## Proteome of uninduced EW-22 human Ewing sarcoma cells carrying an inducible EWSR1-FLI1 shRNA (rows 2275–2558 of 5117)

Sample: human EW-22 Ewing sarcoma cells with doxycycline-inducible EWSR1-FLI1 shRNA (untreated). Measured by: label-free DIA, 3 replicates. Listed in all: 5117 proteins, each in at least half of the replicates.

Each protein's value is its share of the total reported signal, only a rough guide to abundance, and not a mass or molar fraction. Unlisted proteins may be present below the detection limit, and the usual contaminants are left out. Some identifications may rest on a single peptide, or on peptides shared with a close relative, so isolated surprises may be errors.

| Rank | Gene | Name | Abundance (ppm) |
| --- | --- | --- | --- |
| 2275 | FN3KRP | Ketosamine-3-kinase | 46 |
| 2276 | RABGGTB | Geranylgeranyl transferase type-2 subunit beta | 46 |
| 2277 | POLR2H | DNA-directed RNA polymerases I, II, and III subunit RPABC3 | 46 |
| 2278 | METTL13 | eEF1A lysine and N-terminal methyltransferase | 46 |
| 2279 | RECQL5 | ATP-dependent DNA helicase Q5 | 46 |
| 2280 | GABPA | GA-binding protein alpha chain | 46 |
| 2281 | RAB5A | Ras-related protein Rab-5A | 46 |
| 2282 | TANC1 | Protein TANC1 | 46 |
| 2283 | NDUFA13 | NADH dehydrogenase [ubiquinone] 1 alpha subcomplex subunit 13 | 46 |
| 2284 | RER1 | Protein RER1 | 46 |
| 2285 | MAPK14 | Mitogen-activated protein kinase 14 | 45 |
| 2286 | CARM1 | Histone-arginine methyltransferase CARM1 | 45 |
| 2287 | HOOK3 | Protein Hook homolog 3 | 45 |
| 2288 | DCPS | m7GpppX diphosphatase | 45 |
| 2289 | NIT1 | Deaminated glutathione amidase | 45 |
| 2290 | NUFIP2 | FMR1-interacting protein NUFIP2 | 45 |
| 2291 | MRPS27 | Small ribosomal subunit protein mS27 | 45 |
| 2292 | CUL2 | Cullin-2 | 45 |
| 2293 | FKBP15 | FK506-binding protein 15 | 45 |
| 2294 | NCOR2 | Nuclear receptor corepressor 2 | 45 |
| 2295 | ABCB7 | Iron-sulfur clusters transporter ABCB7, mitochondrial | 45 |
| 2296 | TUBB4A | Tubulin beta-4A chain | 45 |
| 2297 | MAP2K6 | Dual specificity mitogen-activated protein kinase kinase 6 | 45 |
| 2298 | ERAP1 | Endoplasmic reticulum aminopeptidase 1 | 45 |
| 2299 | ZMYM3 | Zinc finger MYM-type protein 3 | 45 |
| 2300 | PPP4R2 | Serine/threonine-protein phosphatase 4 regulatory subunit 2 | 45 |
| 2301 | ISG15 | Ubiquitin-like protein ISG15 | 45 |
| 2302 | LYPLA1 | Acyl-protein thioesterase 1 | 45 |
| 2303 | UTP4 | U3 small nucleolar RNA-associated protein 4 homolog | 45 |
| 2304 | AAAS | Aladin | 45 |
| 2305 | MAGED1 | Melanoma-associated antigen D1 | 44 |
| 2306 | PDXDC1 | Pyridoxal-dependent decarboxylase domain-containing protein 1 | 44 |
| 2307 | MRPS16 | Small ribosomal subunit protein bS16m | 44 |
| 2308 | CDS2 | Phosphatidate cytidylyltransferase 2 | 44 |
| 2309 | CCDC124 | Coiled-coil domain-containing protein 124 | 44 |
| 2310 | MARK2 | Serine/threonine-protein kinase MARK2 | 44 |
| 2311 | ASAH1 | Acid ceramidase | 44 |
| 2312 | MFN2 | Mitofusin-2 | 44 |
| 2313 | NOC3L | Nucleolar complex protein 3 homolog | 44 |
| 2314 | FNBP1L | Formin-binding protein 1-like | 44 |
| 2315 | LARP4 | La-related protein 4 | 44 |
| 2316 | ZNF428 | Zinc finger protein 428 | 44 |
| 2317 | CDKN2AIP | CDKN2A-interacting protein | 44 |
| 2318 | DPF2 | Zinc finger protein ubi-d4 | 44 |
| 2319 | DUS3L | tRNA-dihydrouridine(47) synthase [NAD(P)(+)]-like | 44 |
| 2320 | TMEM165 | Putative divalent cation/proton antiporter TMEM165 | 44 |
| 2321 | SCP2 | Sterol carrier protein 2 | 44 |
| 2322 | ZFYVE16 | Zinc finger FYVE domain-containing protein 16 | 44 |
| 2323 | ZNF766 | Zinc finger protein 766 | 44 |
| 2324 | ELOB | Elongin-B | 44 |
| 2325 | POLR3C | DNA-directed RNA polymerase III subunit RPC3 | 44 |
| 2326 | CHID1 | Chitinase domain-containing protein 1 | 44 |
| 2327 | EFL1 | Elongation factor-like GTPase 1 | 44 |
| 2328 | KMT2C | Histone-lysine N-methyltransferase 2C | 44 |
| 2329 | SPTBN5 | Spectrin beta chain, non-erythrocytic 5 | 44 |
| 2330 | ERGIC3 | Endoplasmic reticulum-Golgi intermediate compartment protein 3 | 44 |
| 2331 | UQCRB | Cytochrome b-c1 complex subunit 7 | 44 |
| 2332 | YAP1 | Transcriptional coactivator YAP1 | 44 |
| 2333 | POLA2 | DNA polymerase alpha subunit B | 44 |
| 2334 | PIN1 | Peptidyl-prolyl cis-trans isomerase NIMA-interacting 1 | 44 |
| 2335 | PIN4 | Peptidyl-prolyl cis-trans isomerase NIMA-interacting 4 | 44 |
| 2336 | NELFCD | Negative elongation factor C/D | 44 |
| 2337 | PIK3C2A | Phosphatidylinositol 4-phosphate 3-kinase C2 domain-containing subunit alpha | 44 |
| 2338 | IRF6 | Interferon regulatory factor 6 | 44 |
| 2339 | MTX2 | Metaxin-2 | 44 |
| 2340 | HECTD3 | E3 ubiquitin-protein ligase HECTD3 | 44 |
| 2341 | PCNP | PEST proteolytic signal-containing nuclear protein | 44 |
| 2342 | MMAB | Corrinoid adenosyltransferase MMAB | 43 |
| 2343 | DHX40 | Probable ATP-dependent RNA helicase DHX40 | 43 |
| 2344 | DIDO1 | Death-inducer obliterator 1 | 43 |
| 2345 | TRIP13 | Pachytene checkpoint protein 2 homolog | 43 |
| 2346 | UACA | Uveal autoantigen with coiled-coil domains and ankyrin repeats | 43 |
| 2347 | SLIRP | SRA stem-loop-interacting RNA-binding protein, mitochondrial | 43 |
| 2348 | YTHDC1 | YTH domain-containing protein 1 | 43 |
| 2349 | WHRN | Whirlin | 43 |
| 2350 | AAK1 | AP2-associated protein kinase 1 | 43 |
| 2351 | L1RE1 | LINE-1 retrotransposable element ORF1 protein | 43 |
| 2352 | POLD2 | DNA polymerase delta subunit 2 | 43 |
| 2353 | ADAM15 | Disintegrin and metalloproteinase domain-containing protein 15 | 43 |
| 2354 | ACTR1B | Beta-centractin | 43 |
| 2355 | MRPL44 | Large ribosomal subunit protein mL44 | 43 |
| 2356 | TNRC6A | Trinucleotide repeat-containing gene 6A protein | 43 |
| 2357 | QKI | KH domain-containing RNA-binding protein QKI | 43 |
| 2358 | RPRD1A | Regulation of nuclear pre-mRNA domain-containing protein 1A | 43 |
| 2359 | LGALS3BP | Galectin-3-binding protein | 43 |
| 2360 | EXOSC8 | Exosome complex component RRP43 | 43 |
| 2361 | FNBP1 | Formin-binding protein 1 | 43 |
| 2362 | LAMA1 | Laminin subunit alpha-1 | 43 |
| 2363 | LLGL1 | Lethal(2) giant larvae protein homolog 1 | 43 |
| 2364 | RBM17 | Splicing factor 45 | 43 |
| 2365 | FILIP1L | Filamin A-interacting protein 1-like | 43 |
| 2366 | HSPA6 | Heat shock 70 kDa protein 6 | 43 |
| 2367 | EXOSC7 | Exosome complex component RRP42 | 43 |
| 2368 | LRATD2 | Protein LRATD2 | 43 |
| 2369 | TAF1 | Transcription initiation factor TFIID subunit 1 | 43 |
| 2370 | AP1S2 | AP-1 complex subunit sigma-2 | 43 |
| 2371 | DDX20 | Probable ATP-dependent RNA helicase DDX20 | 43 |
| 2372 | SEC11A | Signal peptidase complex catalytic subunit SEC11A | 43 |
| 2373 | CLTA | Clathrin light chain A | 43 |
| 2374 | MGAT2 | Alpha-1,6-mannosyl-glycoprotein 2-beta-N-acetylglucosaminyltransferase | 43 |
| 2375 | HERC4 | Probable E3 ubiquitin-protein ligase HERC4 | 43 |
| 2376 | GCFC2 | Intron Large complex component GCFC2 | 42 |
| 2377 | COG4 | Conserved oligomeric Golgi complex subunit 4 | 42 |
| 2378 | TRRAP | Transformation/transcription domain-associated protein | 42 |
| 2379 | MRPS18B | Small ribosomal subunit protein mS40 | 42 |
| 2380 | PEX14 | Peroxisomal membrane protein PEX14 | 42 |
| 2381 | CWC27 | Spliceosome-associated protein CWC27 homolog | 42 |
| 2382 | LACTB2 | Endoribonuclease LACTB2 | 42 |
| 2383 | NARS2 | Asparaginyl-tRNA synthetase | 42 |
| 2384 | MGA | MAX gene-associated protein | 42 |
| 2385 | SEPTIN4 | Septin-4 | 42 |
| 2386 | NUP188 | Nucleoporin NUP188 | 42 |
| 2387 | DHX34 | Probable ATP-dependent RNA helicase DHX34 | 42 |
| 2388 | PSME4 | Proteasome activator complex subunit 4 | 42 |
| 2389 | CSNK2A1 | Casein kinase II subunit alpha | 42 |
| 2390 | WDR70 | WD repeat-containing protein 70 | 42 |
| 2391 | SNX27 | Sorting nexin-27 | 42 |
| 2392 | GBP2 | Guanylate-binding protein 2 | 42 |
| 2393 | PHF14 | PHD finger protein 14 | 42 |
| 2394 | LRBA | Lipopolysaccharide-responsive and beige-like anchor protein | 42 |
| 2395 | STAU2 | Double-stranded RNA-binding protein Staufen homolog 2 | 42 |
| 2396 | DNAJC2 | DnaJ homolog subfamily C member 2 | 42 |
| 2397 | KIF11 | Kinesin-like protein KIF11 | 42 |
| 2398 | POLR2C | DNA-directed RNA polymerase II subunit RPB3 | 42 |
| 2399 | CWC25 | Pre-mRNA-splicing factor CWC25 homolog | 42 |
| 2400 | NHLRC2 | NHL repeat-containing protein 2 | 41 |
| 2401 | TRMT6 | tRNA (adenine(58)-N(1))-methyltransferase non-catalytic subunit TRM6 | 41 |
| 2402 | ARL8A | ADP-ribosylation factor-like protein 8A | 41 |
| 2403 | OXNAD1 | Oxidoreductase NAD-binding domain-containing protein 1 | 41 |
| 2404 | SLC25A1 | Tricarboxylate transport protein, mitochondrial | 41 |
| 2405 | UBE3C | Ubiquitin-protein ligase E3C | 41 |
| 2406 | SOD1 | Superoxide dismutase [Cu-Zn] | 41 |
| 2407 | NT5C2 | Cytosolic purine 5'-nucleotidase | 41 |
| 2408 | MRPL13 | Large ribosomal subunit protein uL13m | 41 |
| 2409 | TMEM30A | Cell cycle control protein 50A | 41 |
| 2410 | UBE2T | Ubiquitin-conjugating enzyme E2 T | 41 |
| 2411 | M6PR | Cation-dependent mannose-6-phosphate receptor | 41 |
| 2412 | RBM27 | RNA-binding protein 27 | 41 |
| 2413 | BID | BH3-interacting domain death agonist | 41 |
| 2414 | LANCL2 | LanC-like protein 2 | 41 |
| 2415 | PWP1 | Periodic tryptophan protein 1 homolog | 41 |
| 2416 | HGH1 | Protein HGH1 homolog | 41 |
| 2417 | GNAI1 | Guanine nucleotide-binding protein G(i) subunit alpha-1 | 41 |
| 2418 | WASHC4 | WASH complex subunit 4 | 41 |
| 2419 | CTH | Cystathionine gamma-lyase | 41 |
| 2420 | STRIP1 | Striatin-interacting protein 1 | 41 |
| 2421 | MPDU1 | Mannose-P-dolichol utilization defect 1 protein | 41 |
| 2422 | TBCC | Tubulin-specific chaperone C | 41 |
| 2423 | EIF2AK4 | eIF-2-alpha kinase GCN2 | 41 |
| 2424 | PUS7 | Pseudouridylate synthase 7 homolog | 41 |
| 2425 | WDR26 | WD repeat-containing protein 26 | 41 |
| 2426 | NCDN | Neurochondrin | 41 |
| 2427 | PRCP | Lysosomal Pro-X carboxypeptidase | 41 |
| 2428 | PUS1 | Pseudouridylate synthase 1 homolog | 41 |
| 2429 | FIS1 | Mitochondrial fission 1 protein | 41 |
| 2430 | GAPDHS | Glyceraldehyde-3-phosphate dehydrogenase, testis-specific | 41 |
| 2431 | XAB2 | Pre-mRNA-splicing factor SYF1 | 41 |
| 2432 | CASK | Peripheral plasma membrane protein CASK | 40 |
| 2433 | ARF6 | ADP-ribosylation factor 6 | 40 |
| 2434 | OSBPL9 | Oxysterol-binding protein-related protein 9 | 40 |
| 2435 | SAFB2 | Scaffold attachment factor B2 | 40 |
| 2436 | GIPC1 | PDZ domain-containing protein GIPC1 | 40 |
| 2437 | NSMCE3 | Non-structural maintenance of chromosomes element 3 homolog | 40 |
| 2438 | PRKCA | Protein kinase C alpha type | 40 |
| 2439 | GGH | Gamma-glutamyl hydrolase | 40 |
| 2440 | TMA16 | Translation machinery-associated protein 16 | 40 |
| 2441 | FNTA | Protein farnesyltransferase/geranylgeranyltransferase type-1 subunit alpha | 40 |
| 2442 | FBN2 | Fibrillin-2 | 40 |
| 2443 | RAPH1 | Ras-associated and pleckstrin homology domains-containing protein 1 | 40 |
| 2444 | NELFA | Negative elongation factor A | 40 |
| 2445 | MTMR1 | Phosphatidylinositol-3-phosphate phosphatase MTMR1 | 40 |
| 2446 | SLC2A6 | Solute carrier family 2, facilitated glucose transporter member 6 | 40 |
| 2447 | RALA | Ras-related protein Ral-A | 40 |
| 2448 | IVD | Isovaleryl-CoA dehydrogenase, mitochondrial | 40 |
| 2449 | PRP4K | Serine/threonine-protein kinase PRP4 homolog | 40 |
| 2450 | GALNT1 | Polypeptide N-acetylgalactosaminyltransferase 1 | 40 |
| 2451 | BPTF | Nucleosome-remodeling factor subunit BPTF | 40 |
| 2452 | NPAT | Protein NPAT | 40 |
| 2453 | PDXP | Chronophin | 40 |
| 2454 | NUP50 | Nuclear pore complex protein Nup50 | 39 |
| 2455 | SYN1 | Synapsin-1 | 39 |
| 2456 | HOOK1 | Protein Hook homolog 1 | 39 |
| 2457 | PAK1 | Serine/threonine-protein kinase PAK 1 | 39 |
| 2458 | VASN | Vasorin | 39 |
| 2459 | SYAP1 | Synapse-associated protein 1 | 39 |
| 2460 | OXR1 | Oxidation resistance protein 1 | 39 |
| 2461 | QTRT1 | Queuine tRNA-ribosyltransferase catalytic subunit 1 | 39 |
| 2462 | DNPH1 | 5-hydroxymethyl-dUMP N-hydrolase | 39 |
| 2463 | EXOC3 | Exocyst complex component 3 | 39 |
| 2464 | ZC3H4 | Zinc finger CCCH domain-containing protein 4 | 39 |
| 2465 | UBE2Z | Ubiquitin-conjugating enzyme E2 Z | 39 |
| 2466 | RPS6KA3 | Ribosomal protein S6 kinase alpha-3 | 39 |
| 2467 | GRB2 | Growth factor receptor-bound protein 2 | 39 |
| 2468 | PDE12 | 2',5'-phosphodiesterase 12 | 39 |
| 2469 | USP4 | Ubiquitin carboxyl-terminal hydrolase 4 | 39 |
| 2470 | HSPG2 | Basement membrane-specific heparan sulfate proteoglycan core protein | 39 |
| 2471 | DRAP1 | Dr1-associated corepressor | 39 |
| 2472 | CDC40 | Pre-mRNA-processing factor 17 | 39 |
| 2473 | SLC7A11 | Cystine/glutamate transporter | 39 |
| 2474 | AFDN | Afadin | 39 |
| 2475 | TARS3 | Threonine--tRNA ligase 2, cytoplasmic | 39 |
| 2476 | WDR74 | WD repeat-containing protein 74 | 39 |
| 2477 | GCLC | Glutamate--cysteine ligase catalytic subunit | 39 |
| 2478 | PRKAR1A | cAMP-dependent protein kinase type I-alpha regulatory subunit | 39 |
| 2479 | WDR44 | WD repeat-containing protein 44 | 39 |
| 2480 | ATP6AP1 | V-type proton ATPase subunit S1 | 38 |
| 2481 | COL6A3 | Collagen alpha-3(VI) chain | 38 |
| 2482 | ERLIN1 | Erlin-1 | 38 |
| 2483 | CFAP20 | Cilia- and flagella-associated protein 20 | 38 |
| 2484 | TKFC | Triokinase/FMN cyclase | 38 |
| 2485 | LEMD2 | LEM domain-containing protein 2 | 38 |
| 2486 | ZNF277 | Zinc finger protein 277 | 38 |
| 2487 | SACM1L | Phosphatidylinositol-3-phosphatase SAC1 | 38 |
| 2488 | SCAMP2 | Secretory carrier-associated membrane protein 2 | 38 |
| 2489 | PRKAR2B | cAMP-dependent protein kinase type II-beta regulatory subunit | 38 |
| 2490 | STAT2 | Signal transducer and activator of transcription 2 | 38 |
| 2491 | XPO4 | Exportin-4 | 38 |
| 2492 | PPFIA1 | Liprin-alpha-1 | 38 |
| 2493 | DCAF1 | DDB1- and CUL4-associated factor 1 | 38 |
| 2494 | POLR1A | DNA-directed RNA polymerase I subunit RPA1 | 38 |
| 2495 | NUBP2 | Cytosolic Fe-S cluster assembly factor NUBP2 | 38 |
| 2496 | ARIH2 | E3 ubiquitin-protein ligase ARIH2 | 38 |
| 2497 | CSTF2 | Cleavage stimulation factor subunit 2 | 38 |
| 2498 | CEP192 | Centrosomal protein of 192 kDa | 38 |
| 2499 | NUP43 | Nucleoporin Nup43 | 38 |
| 2500 | SARS2 | Serine--tRNA ligase, mitochondrial | 38 |
| 2501 | EMG1 | Ribosomal RNA small subunit methyltransferase NEP1 | 38 |
| 2502 | CHD5 | Chromodomain-helicase-DNA-binding protein 5 | 38 |
| 2503 | UQCRFS1 | Cytochrome b-c1 complex subunit Rieske, mitochondrial | 38 |
| 2504 | TBL2 | Transducin beta-like protein 2 | 37 |
| 2505 | GPHN | Gephyrin | 37 |
| 2506 | STAG2 | Cohesin subunit SA-2 | 37 |
| 2507 | PPP1R14B | Protein phosphatase 1 regulatory subunit 14B | 37 |
| 2508 | IPO8 | Importin-8 | 37 |
| 2509 | DDX28 | Probable ATP-dependent RNA helicase DDX28 | 37 |
| 2510 | AGPS | Alkyldihydroxyacetonephosphate synthase, peroxisomal | 37 |
| 2511 | THBS1 | Thrombospondin-1 | 37 |
| 2512 | RPTOR | Regulatory-associated protein of mTOR | 37 |
| 2513 | TMED4 | Transmembrane emp24 domain-containing protein 4 | 37 |
| 2514 | EFHD1 | EF-hand domain-containing protein D1 | 37 |
| 2515 | UBA7 | Ubiquitin-like modifier-activating enzyme 7 | 37 |
| 2516 | CADM4 | Cell adhesion molecule 4 | 37 |
| 2517 | CNOT2 | CCR4-NOT transcription complex subunit 2 | 37 |
| 2518 | PECAM1 | Platelet endothelial cell adhesion molecule | 37 |
| 2519 | PHKA2 | Phosphorylase b kinase regulatory subunit alpha, liver isoform | 37 |
| 2520 | ESF1 | ESF1 homolog | 37 |
| 2521 | PURB | Transcriptional regulator protein Pur-beta | 37 |
| 2522 | AGRN | Agrin | 37 |
| 2523 | MRPS18A | Large ribosomal subunit protein mL66 | 37 |
| 2524 | QRICH1 | Transcriptional regulator QRICH1 | 37 |
| 2525 | CFL2 | Cofilin-2 | 37 |
| 2526 | RMDN3 | Regulator of microtubule dynamics protein 3 | 37 |
| 2527 | MAN2A1 | Alpha-mannosidase 2 | 37 |
| 2528 | TXNL4A | Thioredoxin-like protein 4A | 37 |
| 2529 | FAM120B | Constitutive coactivator of peroxisome proliferator-activated receptor gamma | 37 |
| 2530 | ARL2 | ADP-ribosylation factor-like protein 2 | 37 |
| 2531 | GSPT2 | Eukaryotic peptide chain release factor GTP-binding subunit ERF3B | 37 |
| 2532 | RAB5B | Ras-related protein Rab-5B | 37 |
| 2533 | ASF1A | Histone chaperone ASF1A | 37 |
| 2534 | GGPS1 | Geranylgeranyl pyrophosphate synthase | 37 |
| 2535 | NBEAL1 | Neurobeachin-like protein 1 | 37 |
| 2536 | GPKOW | G-patch domain and KOW motifs-containing protein | 37 |
| 2537 | TPP1 | Tripeptidyl-peptidase 1 | 37 |
| 2538 | NBN | Nibrin | 37 |
| 2539 | CENPV | Centromere protein V | 37 |
| 2540 | HSPA14 | Heat shock 70 kDa protein 14 | 37 |
| 2541 | PCID2 | PCI domain-containing protein 2 | 36 |
| 2542 | GPSM1 | G-protein-signaling modulator 1 | 36 |
| 2543 | NOSIP | Nitric oxide synthase-interacting protein | 36 |
| 2544 | PANK4 | 4'-phosphopantetheine phosphatase | 36 |
| 2545 | MRPL39 | Large ribosomal subunit protein mL39 | 36 |
| 2546 | MRPS23 | Small ribosomal subunit protein mS23 | 36 |
| 2547 | MRPL3 | Large ribosomal subunit protein uL3m | 36 |
| 2548 | ARMC10 | Armadillo repeat-containing protein 10 | 36 |
| 2549 | ATP6AP2 | Renin receptor | 36 |
| 2550 | RRP9 | U3 small nucleolar RNA-interacting protein 2 | 36 |
| 2551 | ARL2BP | ADP-ribosylation factor-like protein 2-binding protein | 36 |
| 2552 | RFC1 | Replication factor C subunit 1 | 36 |
| 2553 | MSTO1 | Protein misato homolog 1 | 36 |
| 2554 | RBM22 | Pre-mRNA-splicing factor RBM22 | 36 |
| 2555 | LARP4B | La-related protein 4B | 36 |
| 2556 | CTSA | Lysosomal protective protein | 36 |
| 2557 | HSPBP1 | Hsp70-binding protein 1 | 36 |
| 2558 | PPP6R1 | Serine/threonine-protein phosphatase 6 regulatory subunit 1 | 36 |